Mus musculus Etv3 (ETS translocation variant 3)

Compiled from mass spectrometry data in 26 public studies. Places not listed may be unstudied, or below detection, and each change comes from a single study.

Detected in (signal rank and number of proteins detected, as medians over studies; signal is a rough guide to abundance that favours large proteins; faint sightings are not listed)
  RAW264.7 cells | no. 3600 of 6200 (1 study)
  MutuDC cells | no. 3800 of 6400 (1 study)
  CD4+ T cells | no. 4100 of 7100 (1 study)
  activated B cells | no. 4700 of 7800 (2 studies, 4500 to 4800)
  J774A.1 cells | no. 4100 of 5900 (1 study)
  thymus | no. 5500 of 8000 (1 study)
  kidney glomerulus | no. 6000 of 8800 (1 study)

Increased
  primary B cells from mouse lymph nodes, activated in culture | LPS + IL-4 stimulation vs naive | 7.2x (n=3)
  primary B cells from mouse lymph nodes | activated vs naive | 1.5x (n=3)
  CD19+ B cells sorted from lymph nodes of adult C57BL/6 mice | LPS and IL-4 (24 h) vs naive | 2.8x (n=3)
  decellularized extracellular matrix of colon from mice | DSS colitis day 10 vs healthy | 4.4x (n=5)
  mouse embryonic fibroblasts and early iPSC colonies during reprogramming with Yamanaka factors | day 3 vs day 0 of reprogramming, CYLD-deficient | 1.9x (n=3)
  immortalized adult-derived mouse microglial (IMG) cells | LPS (24 h) vs untreated, in wild type cells | 1.6x (n=3)
  mouse embryonic fibroblast (MEF) cells | osmotic stress (sucrose 450 mosm/L, 24 h) vs control medium, both Bpgm knockdown | 1.8x (n=5)
  MutuDC dendritic cell line from mouse | CpG vs mock | 3.8x (n=3)
  mouse RAW264.7 macrophage cell line | IFN-γ and LPS (24 h) vs untreated | 3.9x (n=3, technical repeats)
  mouse RAW264.7 macrophage cell line | IL-4 (48 h) vs untreated | 9.4x (n=3, technical repeats)
  RAW264.7-Dox-Cas9 mouse macrophage cells with Cas9 induced by doxycycline | Psmb7 knockout vs ROSA control knockout, both stimulated with LPS | 2x (n=3)
  sorted male germ cells from mouse testis | early pachytene vs zygotene spermatocytes | quantified only in Early pachytene (n=3)
  spleen of C57BL/6J mice | 4 weeks vs 1 week of age | 3x (n=10)

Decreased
  B cells purified from lymph nodes of adult C57BL/6 mice | anti-IgM (40 h) vs naive | 1.8x (n=3)
  in vitro activated cytotoxic T lymphocytes from mouse, maintained in IL-2 | cycloheximide vs none, during 4.5 h anti-CD3 restimulation, wild type | 3.1x (n=4)
  mouse embryonic fibroblasts and early iPSC colonies during reprogramming with Yamanaka factors | CYLD-deficient vs wild-type, day 3 of reprogramming | 1.6x (n=3)
  mouse EPP2 pancreatic cancer cells with doxycycline-induced Cas9 | 50 nM rapamycin (40 h) vs DMSO in Ctu1 knockout cells | 1.5x (n=5)
  mouse RAW264.7 macrophage cells | heat stress vs control | 2.2x (n=3)
  sorted male germ cells from mouse testis | zygotene vs leptotene spermatocytes | quantified only in Leptotene (n=3)
  sorted male germ cells from mouse testis | early diplotene vs late pachytene spermatocytes | 1.5x (n=3)

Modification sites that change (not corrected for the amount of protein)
  S139 phosphorylation (Q8R4Z4): mouse Ba/F3 pro-B cells expressing JAK2 | EPO vs untreated, wild-type JAK2 | 1.6x higher (n=4)
  S139 phosphorylation (Q8R4Z4): mouse Ba/F3 pro-B cells expressing JAK2 | ruxolitinib and EPO vs EPO alone, wild-type JAK2 | 3.8x lower (n=4)
  S139 phosphorylation (Q8R4Z4): mouse Ba/F3 pro-B cells expressing JAK2 V617F | MEK inhibitor vs DMSO | quantified only in DMSO (n=4)
  S139 phosphorylation (Q8R4Z4): mouse embryonic stem cells (E14TG2a) differentiated towards epiblast-like cells | 1 h of epiblast-like cell induction vs untreated | 3.3x higher (n=4)
  S139 phosphorylation (UID28102): mouse IB10 embryonic stem cells | 0.1 Gy X-rays vs unirradiated, 0.5 h after irradiation | 1.6x lower (n=6)
  S159 phosphorylation (Q8R4Z4): mouse 3T3-L1 adipocytes differentiated in culture | insulin (100 nM, 10 min) vs no insulin, in control cells | 4.2x higher (n=6)
  S159 phosphorylation (Q8R4Z4): mouse 3T3-L1 adipocytes differentiated in culture | antimycin A vs untreated, both insulin-stimulated | 2.8x lower (n=4)
  S159 phosphorylation (Q8R4Z4): ULK1/ULK2 double knockout mouse embryonic fibroblasts | HBSS starvation (1 h) vs fed DMEM, in ULK1-re-expressing cells | 2.2x lower (n=5)
  S245 phosphorylation (Q8R4Z4): mouse Ba/F3 pro-B cells expressing JAK2 | ruxolitinib and EPO vs EPO alone, wild-type JAK2 | 5.8x lower (n=4)
  S245 phosphorylation (Q8R4Z4): ULK1/ULK2 double knockout mouse embryonic fibroblasts | HBSS starvation (1 h) vs fed DMEM, in ULK1-re-expressing cells | 4.3x lower (n=5)
  S245 phosphorylation (UID98813): mouse IB10 embryonic stem cells | 0.1 Gy X-rays vs unirradiated, 0.5 h after irradiation | 1.6x lower (n=6)
  S245 phosphorylation (UID98813): mouse IB10 embryonic stem cells | 1 Gy X-rays vs unirradiated, 0.5 h after irradiation | 1.6x lower (n=6)
  S245 and/or S250 phosphorylation (Q8R4Z4): 3T3-L1 adipocytes differentiated in culture from fibroblasts | BCNU and auranofin (2 h) vs untreated, both without insulin | 3.5x higher (n=4)
  S245 and/or S250 phosphorylation (Q8R4Z4): 3T3-L1 adipocytes differentiated in culture from fibroblasts | insulin stimulation vs no insulin, both untreated | 12x higher (n=4)
  S245 and/or S250 phosphorylation (Q8R4Z4): mouse 3T3-L1 adipocytes differentiated in culture | insulin (100 nM, 10 min) vs no insulin, in MPQ-treated cells | quantified only in MPQ insulin (n=4)
  S245 and/or S250 phosphorylation (Q8R4Z4): mouse 3T3-L1 adipocytes differentiated in culture | dexamethasone vs untreated, both insulin-stimulated | 1.6x higher (n=4)
  S245 and/or S250 phosphorylation (Q8R4Z4): mouse 3T3-L1 adipocytes differentiated in culture | antimycin A vs untreated, both insulin-stimulated | 1.6x lower (n=4)
  S245 and/or S250 phosphorylation (Q8R4Z4): mouse Ba/F3 pro-B cells expressing JAK2 V617F | Ybx1 shRNA knockdown vs non-targeting shRNA | 1.9x lower (n=4)
  S245 and/or S250 phosphorylation (Q8R4Z4): mouse Ba/F3 cells expressing FLT3-ITD with the insertion in the juxtamembrane domain | quizartinib (24 h) vs untreated | 2.2x lower (n=4)
  S250 phosphorylation (Q8R4Z4): mouse Ba/F3 pro-B cells expressing JAK2 | ruxolitinib and EPO vs EPO alone, wild-type JAK2 | 5.8x lower (n=4)
  S250 phosphorylation (UID98814): mouse IB10 embryonic stem cells | 0.1 Gy X-rays vs unirradiated, 0.5 h after irradiation | 1.6x lower (n=6)
  S250 phosphorylation (UID98814): mouse IB10 embryonic stem cells | 1 Gy X-rays vs unirradiated, 0.5 h after irradiation | 1.6x lower (n=6)
  S29 phosphorylation (Q8R4Z4): hippocampus of adult male C57BL/6N mice | pilocarpine-induced status epilepticus vs mock treatment, both 4 h after, diazepam given to both | 1.4x higher (n=4)